Title: Rattus norvegicus COMM domain containing 7 (Commd7)

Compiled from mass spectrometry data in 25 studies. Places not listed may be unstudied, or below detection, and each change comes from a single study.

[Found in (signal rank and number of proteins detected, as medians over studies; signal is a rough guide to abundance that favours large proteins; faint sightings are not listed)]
* cerebral cortex | #1300 of 3900 (1 study)
* kidney tubules | #2000 of 5900 (1 study)
* NR8383 cells | #2100 of 6000 (1 study)
* kidney | #3200 of 7300 (3 studies, 2800 to 3900)
* frontal cortex | #3200 of 6700 (1 study)
* glomerulus | #3100 of 6200 (1 study)
* heart | #3000 of 5700 (2 studies, 2600 to 3400)
* primitive heart tube | #3400 of 7100 (1 study)
* PC12 cells | #2700 of 3900 (1 study)
* hippocampus | #3600 of 6800 (4 studies, 3300 to 4400)
* neurointermediate lobe of pituitary | #3800 of 7400 (2 studies, 3800 to 3900)
* cortical neurons | #3200 of 4700 (1 study)
* heart primordium | #4100 of 7200 (1 study)
* left atrium | #3600 of 5600 (1 study)
* trigeminal ganglion | #3400 of 4800 (1 study)
* lung | #4200 of 7600 (2 studies, 3400 to 5000)
* right atrium | #3800 of 5700 (1 study)
* left ventricle | #3700 of 5400 (1 study)
* INS-1E cells | #5100 of 10000 (1 study)
* bone marrow mesenchymal stromal cells | #4500 of 7300 (1 study)
* spinal cord | #4400 of 6700 (2 studies, 4100 to 4600)

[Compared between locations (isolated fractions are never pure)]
* cytoplasm vs total lysate — Rattus norvegicus INS-1E cells — 1.7x lower (n=3)
* nucleus vs total lysate — Rattus norvegicus INS-1E cells — 2.7x lower (n=3)